**Bos taurus DBIRD complex subunit ZNF326 (ZNF326)**

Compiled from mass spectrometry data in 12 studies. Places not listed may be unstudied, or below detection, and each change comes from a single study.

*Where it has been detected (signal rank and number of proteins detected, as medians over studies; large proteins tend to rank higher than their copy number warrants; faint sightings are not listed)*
  blastocyst [rank 710 of 2200 (2 studies, 450 to 960)]
  testis [rank 1200 of 4400 (1 study)]
  myoblasts [rank 1200 of 4800 (1 study)]
  rumen epithelium [rank 1100 of 3000 (1 study)]
  granulosa cells [rank 1300 of 4100 (1 study)]
  anterior pituitary [rank 1300 of 3800 (1 study)]
  MDBK cells [rank 1200 of 3100 (1 study)]
  MDBK cells (Bos taurus with Caprine alphaherpesvirus 1) [rank 1300 of 3100 (1 study)]
  arcuate nucleus [rank 1900 of 4300 (1 study)]
  cumulus cells [rank 1300 of 2100 (1 study)]
  kidney [rank 2300 of 5200 (1 study)]

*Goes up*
  pools of 4 in vivo-developed embryos from Holstein donor cows | blastocyst vs 8-12 cell stage | quantified only in blastocyst (n=4)